NADH dehydrogenase 1 alpha subcomplex subunit 4 (APZ42_012416), Daphnia magna [A0A162RT57]

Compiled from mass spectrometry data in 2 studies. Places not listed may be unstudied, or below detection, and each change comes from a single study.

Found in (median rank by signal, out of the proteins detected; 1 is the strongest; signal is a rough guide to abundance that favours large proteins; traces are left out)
  gut; #310 of 5000 (1 study)
  whole body; #290 of 4400 (1 study)
  whole organism; #340 of 2300 (1 study)